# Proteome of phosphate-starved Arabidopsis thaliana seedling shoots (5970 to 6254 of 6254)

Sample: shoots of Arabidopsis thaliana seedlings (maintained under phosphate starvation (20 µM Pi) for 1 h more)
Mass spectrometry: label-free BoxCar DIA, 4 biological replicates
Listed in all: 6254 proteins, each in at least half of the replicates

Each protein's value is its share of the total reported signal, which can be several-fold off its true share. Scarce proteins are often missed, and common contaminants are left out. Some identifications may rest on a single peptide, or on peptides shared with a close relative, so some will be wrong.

IQD3 (Protein IQ-DOMAIN 3): 0.92 ppm, detected in 2 of 4; At5g22100 (Probable RNA 3'-terminal phosphate cyclase-like protein): 0.92 ppm; FUT11 (Glycoprotein 3-alpha-L-fucosyltransferase A): 0.92 ppm, detected in 2 of 4; NFXL2 (NF-X1-type zinc finger protein NFXL2): 0.91 ppm; SDP1 (Triacylglycerol lipase SDP1): 0.9 ppm, detected in 3 of 4; At1g65010 (Putative WEB family protein At1g65010, chloroplastic): 0.9 ppm, detected in 2 of 4; TPS09 (Terpenoid synthase 9): 0.9 ppm, detected in 2 of 4; KAKU4 (Protein KAKU4): 0.9 ppm, detected in 3 of 4; DFRA (Dihydroflavonol 4-reductase): 0.89 ppm, detected in 2 of 4; PUX2 (Plant UBX domain-containing protein 2): 0.88 ppm, detected in 2 of 4.
At1g79990 (Coatomer subunit beta'-1): 0.87 ppm; BIG4 (Brefeldin A-inhibited guanine nucleotide-exchange protein 4): 0.87 ppm, detected in 2 of 4; At2g43235 (Phosphoribosylformylglycinamidine synthase): 0.86 ppm, detected in 3 of 4; CYCH1-1 (Cyclin-H1-1): 0.85 ppm, detected in 3 of 4; DHS (Deoxyhypusine synthase): 0.85 ppm; At1g25375 (Metallo-hydrolase/oxidoreductase superfamily protein): 0.84 ppm; At1g08370 (mRNA-decapping enzyme-like protein): 0.84 ppm; At1g14820 (AT1G14820 protein): 0.83 ppm; ROD1/At3g15830 (Phosphatidylcholine:diacylglycerol cholinephosphotransferase 1): 0.83 ppm, detected in 2 of 4; UBP4/UBP3 (Ubiquitin carboxyl-terminal hydrolase 4): 0.81 ppm, detected in 2 of 4.
LRX2 (Leucine-rich repeat extensin-like protein 2): 0.81 ppm, detected in 2 of 4; At3g04640 (At3g04640): 0.81 ppm, detected in 3 of 4; SBT1.5 (Subtilisin-like protease SBT1.5): 0.81 ppm, detected in 3 of 4; At1g27900 (Probable pre-mRNA-splicing factor ATP-dependent RNA helicase DEAH4): 0.81 ppm, detected in 2 of 4; At4g34215 (Probable carbohydrate esterase At4g34215): 0.8 ppm, detected in 2 of 4; CDKC-1/CDKC-2 (Cyclin-dependent kinase C-1): 0.8 ppm; At1g51790 (non-specific serine/threonine protein kinase): 0.79 ppm, detected in 3 of 4; NIFU2 (NifU-like protein 2, chloroplastic): 0.79 ppm; WDR26 (WD repeat-containing protein 26 homolog): 0.78 ppm, detected in 2 of 4; TBL16 (Protein trichome birefringence-like 16): 0.78 ppm, detected in 2 of 4.
APD2 (E3 ubiquitin-protein ligase APD2): 0.78 ppm, detected in 2 of 4; HSP22.0 (22.0 kDa heat shock protein): 0.78 ppm, detected in 3 of 4; AT1G49400.1: 0.78 ppm, detected in 2 of 4; SP1 (E3 ubiquitin-protein ligase SP1): 0.77 ppm, detected in 2 of 4; At4g24090 (Uncharacterized protein AT4g24090): 0.77 ppm, detected in 3 of 4; MEE40 (Pentatricopeptide repeat-containing protein At3g53700, chloroplastic): 0.77 ppm, detected in 2 of 4; PP2C68 (Probable protein phosphatase 2C 68): 0.77 ppm, detected in 3 of 4; ENDO4 (Endonuclease 4): 0.76 ppm, detected in 3 of 4; At5g64030 (Probable methyltransferase PMT26): 0.76 ppm, detected in 3 of 4; LUH (Transcriptional corepressor LEUNIG_HOMOLOG): 0.75 ppm, detected in 3 of 4.
F6'H1 (Feruloyl CoA ortho-hydroxylase 1): 0.75 ppm, detected in 2 of 4; PSKR1 (Phytosulfokine receptor 1): 0.75 ppm; AT1G03110.1: 0.74 ppm, detected in 2 of 4; AGT3 (Alanine--glyoxylate aminotransferase 2 homolog 2, mitochondrial): 0.74 ppm; At5g64650 (50S ribosomal protein L17): 0.74 ppm, detected in 2 of 4; BBD2 (Bifunctional nuclease 2): 0.74 ppm, detected in 3 of 4; MON1 (Vacuolar fusion protein MON1 homolog): 0.73 ppm, detected in 2 of 4; SBT3.14 (Subtilisin-like protease SBT3.14): 0.73 ppm, detected in 2 of 4; LSM4 (Sm-like protein LSM4): 0.73 ppm, detected in 3 of 4; PTI11 (PTI1-like tyrosine-protein kinase 1): 0.73 ppm.
At1g50575 ((thale cress) hypothetical protein): 0.72 ppm, detected in 3 of 4; VIR (Protein virilizer homolog): 0.72 ppm, detected in 2 of 4; At4g29400 (Oxidoreductase/transition metal ion-binding protein (DUF3531)): 0.71 ppm, detected in 2 of 4; MTPC4 (Metal tolerance protein C4): 0.71 ppm, detected in 2 of 4; CYP72A15 (Cytochrome P450 72A15): 0.71 ppm, detected in 2 of 4; GT19 (Probable xyloglucan galactosyltransferase GT19): 0.71 ppm; At5g15750 (U3 small nucleolar ribonucleoprotein protein IMP3): 0.71 ppm, detected in 2 of 4; At1g61900 (Uncharacterized GPI-anchored protein At1g61900): 0.71 ppm, detected in 3 of 4; NRPB8B (DNA-directed RNA polymerases II, IV and V subunit 8B): 0.71 ppm, detected in 3 of 4; MAP3KE2/M3KE1 (MAP3K epsilon protein kinase 2): 0.71 ppm, detected in 3 of 4.
FREE1 (Protein FREE1): 0.71 ppm, detected in 2 of 4; AT5G41120.1: 0.71 ppm, detected in 2 of 4; GRXS12 (Monothiol glutaredoxin-S12, chloroplastic): 0.71 ppm, detected in 3 of 4; PCMP-H61 (Pentatricopeptide repeat-containing protein At5g66520): 0.7 ppm, detected in 3 of 4; At4g25310 (2-oxoglutarate (2OG) and Fe(II)-dependent oxygenase superfamily protein): 0.7 ppm, detected in 2 of 4; At5g49530 (SIN-like family protein): 0.68 ppm; SKIP15 (SKP1-interacting partner 15): 0.67 ppm, detected in 2 of 4; At1g71210 (Pentatricopeptide repeat-containing protein At1g71210, mitochondrial): 0.67 ppm, detected in 2 of 4; UBA1A (UBP1-associated proteins 1A): 0.67 ppm, detected in 2 of 4; At1g71350 (At1g71350): 0.66 ppm, detected in 2 of 4.
MUR3 (Xyloglucan galactosyltransferase MUR3): 0.66 ppm, detected in 3 of 4; CAMTA4 (Calmodulin-binding transcription activator 4): 0.66 ppm, detected in 3 of 4; PHR2 (Blue-light photoreceptor PHR2): 0.66 ppm, detected in 2 of 4; At3g06410 (Zinc finger CCCH domain-containing protein 34): 0.66 ppm; RRP6L2 (Protein RRP6-like 2): 0.66 ppm, detected in 2 of 4; At4g03020 (Transducin family protein): 0.66 ppm, detected in 2 of 4; CBSDUF7 (DUF21 domain-containing protein At1g47330): 0.66 ppm, detected in 2 of 4; GRF11 (14-3-3-like protein GF14 omicron): 0.65 ppm, detected in 2 of 4; At1g08050 (T6D22.13): 0.65 ppm; ALMT9 (Aluminum-activated malate transporter 9): 0.65 ppm.
PXG5 (Probable peroxygenase 5): 0.65 ppm, detected in 2 of 4; At2g35605 ((thale cress) hypothetical protein): 0.65 ppm; At5g27490 (Protein YIP): 0.63 ppm, detected in 2 of 4; SAC3C (SAC3 family protein C): 0.62 ppm; At5g51960 ((thale cress) hypothetical protein): 0.62 ppm, detected in 2 of 4; At1g07360 (Zinc finger CCCH domain-containing protein 4): 0.62 ppm, detected in 2 of 4; At2g18940 (Pentatricopeptide repeat-containing protein At2g18940, chloroplastic): 0.62 ppm, detected in 2 of 4; RPL15 (Large ribosomal subunit protein uL15c): 0.62 ppm, detected in 3 of 4; At3g05727 (Defensin-like protein 204): 0.62 ppm, detected in 3 of 4; MEBL (Membrane protein of ER body-like protein): 0.61 ppm, detected in 3 of 4.
At5g14430 (Probable methyltransferase PMT9): 0.6 ppm; At5g59870 (Probable histone H2A.7): 0.59 ppm; RACK1C (Small ribosomal subunit protein RACK1x): 0.59 ppm; RANBPM (Ran-binding protein M homolog): 0.58 ppm; At5g04440 ((thale cress) hypothetical protein): 0.58 ppm, detected in 3 of 4; At3g07030 (Alba DNA/RNA-binding protein): 0.58 ppm, detected in 3 of 4; EHD2 (EH domain-containing protein 2): 0.58 ppm, detected in 2 of 4; TAF6 (Transcription initiation factor TFIID subunit 6): 0.57 ppm, detected in 2 of 4; At4g24880 (Snurportin-1): 0.57 ppm, detected in 3 of 4; PME41 (Probable pectinesterase/pectinesterase inhibitor 41): 0.56 ppm, detected in 3 of 4.
PEN1 (Arabidiol synthase): 0.56 ppm, detected in 2 of 4; TBL39 (Protein trichome birefringence-like 39): 0.56 ppm, detected in 3 of 4; PBL1 (Probable serine/threonine-protein kinase PBL1): 0.56 ppm, detected in 2 of 4; XGD1 (Xylogalacturonan beta-1,3-xylosyltransferase): 0.56 ppm, detected in 2 of 4; LESV (Protein LIKE EARLY STARVATION, chloroplastic): 0.56 ppm; At4g18070 (AT4G18070 protein): 0.56 ppm; At3g16200 (DNA-directed RNA polymerase subunit beta): 0.55 ppm, detected in 3 of 4; BGLU19 (Beta-glucosidase 19): 0.55 ppm, detected in 2 of 4; ALF4 (Aberrant root formation protein 4): 0.54 ppm, detected in 3 of 4; At1g47380 (Probable protein phosphatase 2C 12): 0.53 ppm, detected in 2 of 4.
At1g49975 (AT1G49975 protein): 0.52 ppm; REM19 (B3 domain-containing protein REM19): 0.52 ppm, detected in 3 of 4; At3g03160 (Endoplasmic reticulum transmembrane protein): 0.51 ppm, detected in 3 of 4; NAA20 (N-terminal acetyltransferase B complex catalytic subunit NAA20): 0.51 ppm, detected in 3 of 4; GLYR2 (Glyoxylate/succinic semialdehyde reductase 2, chloroplastic): 0.5 ppm, detected in 2 of 4; BSK2 (Serine/threonine-protein kinase BSK2): 0.5 ppm, detected in 2 of 4; At4g15380 (Uncharacterized protein): 0.5 ppm, detected in 2 of 4; TMK3 (Receptor-like kinase TMK3): 0.49 ppm, detected in 3 of 4; At4g38690 ((thale cress) hypothetical protein): 0.49 ppm; At3g07140 (GPI transamidase component Gpi16 subunit family protein): 0.49 ppm, detected in 3 of 4.
NERD (Zinc finger CCCH domain-containing protein 19): 0.48 ppm, detected in 3 of 4; At5g58620 (Zinc finger CCCH domain-containing protein 66): 0.48 ppm, detected in 3 of 4; At1g10140 (At1g10140): 0.47 ppm, detected in 3 of 4; AIH (Agmatine deiminase): 0.47 ppm, detected in 2 of 4; PME33 (Probable pectinesterase/pectinesterase inhibitor 33): 0.47 ppm, detected in 2 of 4; PES (Pescadillo homolog): 0.46 ppm, detected in 2 of 4; At1g80170 (Probable polygalacturonase At1g80170): 0.46 ppm; HSP23.5 (23.5 kDa heat shock protein, mitochondrial): 0.45 ppm, detected in 2 of 4; FTSHI3 (Probable inactive ATP-dependent zinc metalloprotease FTSHI 3, chloroplastic): 0.45 ppm, detected in 2 of 4; COX5B-2 (Cytochrome c oxidase subunit 5b-2, mitochondrial): 0.44 ppm.
AT5G11860.1: 0.44 ppm, detected in 3 of 4; ABCA7 (ABC transporter A family member 7): 0.43 ppm, detected in 2 of 4; At1g35220 (FAM91 carboxy-terminus protein): 0.43 ppm, detected in 2 of 4; EPSIN1 (Clathrin interactor EPSIN 1): 0.42 ppm, detected in 3 of 4; AL4 (PHD finger protein ALFIN-LIKE 4): 0.42 ppm, detected in 2 of 4; At1g15270 (Uncharacterized protein At1g15270): 0.41 ppm, detected in 3 of 4; XERO2 (Dehydrin Xero 2): 0.41 ppm, detected in 3 of 4; TOM6 (Mitochondrial import receptor subunit TOM6 homolog): 0.39 ppm, detected in 2 of 4; At3g32040 (Geranylgeranyl pyrophosphate synthase 12, chloroplastic): 0.39 ppm, detected in 2 of 4; SNL2 (Paired amphipathic helix protein Sin3-like 2): 0.38 ppm, detected in 3 of 4.
MED20A (Mediator of RNA polymerase II transcription subunit 20a): 0.38 ppm, detected in 2 of 4; At4g01037 (Protein WHAT'S THIS FACTOR 1 homolog, chloroplastic): 0.38 ppm, detected in 3 of 4; At1g30820 (CTP synthase): 0.38 ppm, detected in 2 of 4; At5g39840 (DExH-box ATP-dependent RNA helicase DExH18, mitochondrial): 0.37 ppm, detected in 3 of 4; CP12-2 (Calvin cycle protein CP12-2, chloroplastic): 0.37 ppm, detected in 3 of 4; At2g31490 (At2g31490): 0.37 ppm; MBS2 (Protein METHYLENE BLUE SENSITIVITY 2): 0.37 ppm, detected in 3 of 4; AT1G27760.1: 0.37 ppm, detected in 2 of 4; GER1 (GDP-L-fucose synthase 1): 0.36 ppm, detected in 3 of 4; At1g73820 (RNA polymerase II subunit A C-terminal domain phosphatase SSU72): 0.36 ppm, detected in 2 of 4.
DHAR3 (Glutathione S-transferase DHAR3, chloroplastic): 0.35 ppm, detected in 2 of 4; At2g33585 (Subtilisin-like protease): 0.35 ppm, detected in 2 of 4; RZ1A (Glycine-rich RNA-binding protein RZ1A): 0.35 ppm, detected in 2 of 4; LIG4 (DNA ligase 4): 0.35 ppm; At4g25870 (At4g25870): 0.34 ppm, detected in 2 of 4; CENH3 (Histone H3-like centromeric protein CENH3): 0.34 ppm, detected in 3 of 4; At5g05360 (At5g05360): 0.33 ppm; At1g29800 (RING/FYVE/PHD-type zinc finger family protein): 0.33 ppm, detected in 3 of 4; TMN10 (Transmembrane 9 superfamily member 10): 0.33 ppm, detected in 2 of 4; At1g34300 (G-type lectin S-receptor-like serine/threonine-protein kinase At1g34300): 0.33 ppm, detected in 2 of 4.
At5g12400 (PHD-finger and DNA binding domain-containing protein): 0.33 ppm, detected in 2 of 4; AT2G39210.1: 0.32 ppm, detected in 2 of 4; XTH27 (Probable xyloglucan endotransglucosylase/hydrolase protein 27): 0.32 ppm, detected in 2 of 4; AP1M1 (AP-1 complex subunit mu-1): 0.32 ppm, detected in 2 of 4; At3g04760 (Pentatricopeptide repeat-containing protein At3g04760, chloroplastic): 0.31 ppm, detected in 3 of 4; MCTP5 (Multiple C2 domain and transmembrane region protein 5): 0.31 ppm, detected in 2 of 4; At4g22235 (Defensin-like protein 95): 0.3 ppm, detected in 2 of 4; At4g32610 (Copper ion binding protein): 0.3 ppm; At5g66900 (Probable disease resistance protein At5g66900): 0.3 ppm, detected in 3 of 4; At5g01460 (LIMR family protein At5g01460): 0.29 ppm, detected in 3 of 4.
MSRB1 (Peptide methionine sulfoxide reductase B1, chloroplastic): 0.29 ppm, detected in 2 of 4; PEP (RNA-binding KH domain-containing protein PEPPER): 0.29 ppm, detected in 2 of 4; At4g19610 (Nucleotide/nucleic acid binding protein): 0.28 ppm, detected in 2 of 4; At5g19570 (Transmembrane protein): 0.28 ppm, detected in 2 of 4; At4g38410 (At4g38410): 0.27 ppm, detected in 2 of 4; PAT07 (Probable protein S-acyltransferase 7): 0.27 ppm, detected in 2 of 4; CID7 (Polyadenylate-binding protein-interacting protein 7): 0.27 ppm, detected in 2 of 4; At1g62730 (At1g62730): 0.25 ppm, detected in 2 of 4; At1g33170 (Probable methyltransferase PMT18): 0.25 ppm, detected in 3 of 4; At1g16930 (F-box/FBD/LRR-repeat protein At1g16930): 0.24 ppm, detected in 2 of 4.
ATRX (Protein CHROMATIN REMODELING 20): 0.24 ppm, detected in 2 of 4; At4g04670 (tRNA wybutosine-synthesizing protein 2/3/4): 0.24 ppm; AAPT1 (Choline/ethanolaminephosphotransferase 1): 0.23 ppm, detected in 2 of 4; SCPL40 (Serine carboxypeptidase-like 40): 0.22 ppm, detected in 3 of 4; PCO1 (Plant cysteine oxidase 1): 0.22 ppm, detected in 2 of 4; SUMO2 (Small ubiquitin-related modifier 2): 0.22 ppm, detected in 2 of 4; PVA13 (Vesicle-associated protein 1-3): 0.22 ppm, detected in 3 of 4; DTX31 (Protein DETOXIFICATION 31): 0.22 ppm, detected in 2 of 4; At3g03940 (Putative casein kinase): 0.22 ppm, detected in 3 of 4; At5g49540 (ER membrane protein complex subunit 6): 0.22 ppm, detected in 3 of 4.
At2g46780 (RRM domain-containing protein): 0.22 ppm, detected in 3 of 4; RRP46 (Exosome complex exonuclease RRP46 homolog): 0.22 ppm, detected in 3 of 4; KU80 (ATP-dependent DNA helicase 2 subunit KU80): 0.21 ppm, detected in 2 of 4; LCKB2 (Sphingoid long-chain bases kinase 2, mitochondrial): 0.2 ppm, detected in 2 of 4; AT3G26440.1 (AT3g26440/F20C19_16): 0.2 ppm, detected in 3 of 4; SUN2 (SUN domain-containing protein 2): 0.19 ppm, detected in 3 of 4; DCL (Protein DCL homolog, chloroplastic): 0.19 ppm, detected in 2 of 4; DEG15 (Glyoxysomal processing protease, glyoxysomal): 0.19 ppm, detected in 3 of 4; At1g73090 (Uncharacterized protein At1g73090): 0.19 ppm, detected in 2 of 4; EDR1 (Serine/threonine-protein kinase EDR1): 0.19 ppm, detected in 3 of 4.
CHI (Endochitinase CHI): 0.19 ppm, detected in 2 of 4; At5g03905 (Iron-sulfur assembly protein IscA-like 2, mitochondrial): 0.18 ppm, detected in 2 of 4; PIX13 (Probable serine/threonine-protein kinase PIX13): 0.18 ppm, detected in 2 of 4; SUVH3 (Histone-lysine N-methyltransferase, H3 lysine-9 specific SUVH3): 0.18 ppm, detected in 2 of 4; AT5G47860.1: 0.17 ppm, detected in 2 of 4; At1g26300 (BSD domain-containing protein): 0.17 ppm, detected in 3 of 4; VLN1 (Villin-1): 0.16 ppm, detected in 2 of 4; DIR16 (Dirigent protein 16): 0.16 ppm, detected in 2 of 4; At1g67410 (Exostosin family protein): 0.16 ppm, detected in 3 of 4; NUP107 (Nuclear pore complex protein NUP107): 0.15 ppm, detected in 2 of 4.
At5g45210 (Disease resistance protein (TIR-NBS-LRR class) family): 0.14 ppm; KU70 (ATP-dependent DNA helicase 2 subunit KU70): 0.14 ppm, detected in 2 of 4; CYB561A (Transmembrane ascorbate ferrireductase 1): 0.13 ppm, detected in 3 of 4; KIN1 (Stress-induced protein KIN1): 0.13 ppm, detected in 3 of 4; VPS60-1 (Vacuolar protein sorting-associated protein 60.1): 0.13 ppm, detected in 2 of 4; CPL1 (RNA polymerase II C-terminal domain phosphatase-like 1): 0.13 ppm, detected in 3 of 4; PDF1.3/PDF1.2B/PDF1.2A/… (Defensin-like protein 14): 0.13 ppm, detected in 3 of 4; PFK2 (ATP-dependent 6-phosphofructokinase 2): 0.13 ppm, detected in 2 of 4; VIP5 (Protein RTF1 homolog): 0.12 ppm, detected in 2 of 4; BCE2 (Lipoamide acyltransferase component of branched-chain alpha-keto acid dehydrogenase complex, mitochondrial): 0.12 ppm, detected in 3 of 4.
GASA10 (Gibberellin-regulated protein 10): 0.11 ppm, detected in 2 of 4; TON1B (Protein TONNEAU 1b): 0.094 ppm, detected in 2 of 4; FTSH10 (ATP-dependent zinc metalloprotease FTSH 10, mitochondrial): 0.092 ppm, detected in 2 of 4; AT3G07060.1: 0.077 ppm, detected in 2 of 4; At3g07000 (Zinc finger PHD-type domain-containing protein): 0.067 ppm, detected in 3 of 4; NUCL2 (Nucleolin 2): 0.065 ppm, detected in 2 of 4; VIP4 (Protein LEO1 homolog): 0.041 ppm, detected in 3 of 4; IQD14 (Protein IQ-DOMAIN 14): 0.013 ppm, detected in 2 of 4; AMT1-2 (Ammonium transporter 1 member 2): 0.011 ppm; BIG1 (Brefeldin A-inhibited guanine nucleotide-exchange protein 1): 0.0095 ppm, detected in 2 of 4.
SCPL4 (Serine carboxypeptidase-like 4): 0.0076 ppm; OSCA1.2 (Hyperosmolality-gated Ca2+ permeable channel 1.2): 0.003 ppm, detected in 2 of 4; CEN (Protein CENTRORADIALIS-like): 0.0026 ppm, detected in 3 of 4; IPS1 (Inositol-3-phosphate synthase isozyme 1): 0.0024 ppm, detected in 2 of 4; AT1G61980.1: 0.0018 ppm, detected in 3 of 4; ALG12 (Dol-P-Man:Man(7)GlcNAc(2)-PP-Dol alpha-1,6-mannosyltransferase): 0.0017 ppm, detected in 2 of 4; At2g45750 (Probable methyltransferase PMT16): 0.0016 ppm, detected in 2 of 4; OBAP2A (Oil body-associated protein 2A): 0.0012 ppm, detected in 3 of 4; ARPN (Basic blue protein): 0.0012 ppm; At1g33230 (TMPIT-like protein): 0.001 ppm, detected in 3 of 4.
ARAC1/APSR1/ARAC11/… (Rac-like GTP-binding protein ARAC1): 0.00098 ppm, detected in 3 of 4; At1g67060 (Peptidase M50B-like protein): 0.00098 ppm, detected in 2 of 4; LTPG13/LTPG14 (Non-specific lipid transfer protein GPI-anchored 13): 0.00097 ppm, detected in 3 of 4; At1g78860 (EP1-like glycoprotein 4): 0.00094 ppm, detected in 3 of 4; XRCC4 (DNA repair protein XRCC4): 0.00091 ppm, detected in 2 of 4; At2g38580 (Mitochondrial ATP synthase D chain-related protein): 0.00088 ppm, detected in 3 of 4; At5g59210 (Myosin heavy chain-like protein): 0.00088 ppm, detected in 3 of 4; At5g47190 (Large ribosomal subunit protein bL19cy): 0.00085 ppm; CXE2 (Probable carboxylesterase 2): 0.00084 ppm, detected in 3 of 4; AKR4C11 (Aldo-keto reductase family 4 member C11): 0.00075 ppm, detected in 2 of 4.
ATP1 (Probable pterin-4-alpha-carbinolamine dehydratase, chloroplastic): 0.00073 ppm, detected in 3 of 4; IOS1 (LRR receptor-like serine/threonine-protein kinase IOS1): 0.00062 ppm, detected in 2 of 4; DAR1 (Protein DA1-related 1): 0.00061 ppm, detected in 2 of 4; KIN5D (Kinesin-like protein KIN-5D): 0.00056 ppm, detected in 3 of 4; SBT2.2 (Subtilisin-like protease SBT2.2): 0.00053 ppm, detected in 2 of 4; At3g13150 (Pentatricopeptide repeat-containing protein At3g13150): 0.00052 ppm, detected in 2 of 4; FKBP18 (Peptidyl-prolyl cis-trans isomerase FKBP18, chloroplastic): 0.00052 ppm; CCaP1 (Cytosolic calcium-binding protein 1): 0.00051 ppm, detected in 2 of 4; NIC3 (Nicotinamidase 3): 0.0005 ppm, detected in 2 of 4; PRF3 (Profilin-3): 0.00044 ppm, detected in 2 of 4.
NUDT2 (Nudix hydrolase 2): 0.00043 ppm, detected in 2 of 4; At2g04170 (TRAF-like family protein): 0.00041 ppm, detected in 2 of 4; At5g25820 (Exostosin family protein): 0.0004 ppm, detected in 2 of 4; PEX6 (Peroxisomal ATPase PEX6): 0.00039 ppm, detected in 2 of 4; ARL2 (ADP-ribosylation factor-like protein 2): 0.00039 ppm, detected in 2 of 4; SUVH1 (Histone-lysine N-methyltransferase, H3 lysine-9 specific SUVH1): 0.00038 ppm, detected in 2 of 4; IMPA3 (Importin subunit alpha-3): 0.00037 ppm, detected in 2 of 4; At1g77060 (Carboxyvinyl-carboxyphosphonate phosphorylmutase, chloroplastic): 0.00037 ppm, detected in 2 of 4; JMJ22 (Arginine-specific demethylase JMJ22): 0.00037 ppm, detected in 2 of 4; FKBP65 (Peptidyl-prolyl cis-trans isomerase FKBP65): 0.00036 ppm, detected in 2 of 4.
At5g27220 (Frigida-like protein): 0.00032 ppm, detected in 2 of 4; At1g68590 (Small ribosomal subunit protein cS23z): 0.00031 ppm, detected in 2 of 4; MYB44 (Transcription factor MYB44): 0.00031 ppm, detected in 2 of 4; ND4 (NADH-ubiquinone oxidoreductase chain 4): 0.0003 ppm, detected in 2 of 4; TBL45 (Protein trichome birefringence-like 45): 0.00028 ppm, detected in 2 of 4; At5g03700 (PAN domain-containing protein At5g03700): 0.00027 ppm, detected in 2 of 4; SPPL4 (Signal peptide peptidase-like 4): 0.00027 ppm, detected in 2 of 4; At4g22214 (Defensin-like protein 99): 0.00026 ppm, detected in 2 of 4; QUA2 (Probable pectin methyltransferase QUA2): 0.00023 ppm, detected in 2 of 4; RPL24 (Large ribosomal subunit protein uL24c): 0.00018 ppm, detected in 2 of 4.
HY2 (Phytochromobilin:ferredoxin oxidoreductase, chloroplastic): 0.00013 ppm, detected in 2 of 4; At2g39360 (Probable receptor-like protein kinase At2g39360): 0.00013 ppm, detected in 2 of 4; At3g01380 (GPI ethanolamine phosphate transferase 1): 0.00012 ppm, detected in 2 of 4; RANBP1C (Ran-binding protein 1 homolog c): 0.000093 ppm, detected in 2 of 4; At4g38550 (Phospholipase-like protein (PEARLI 4) family protein): 0.00000058 ppm, detected in 2 of 4.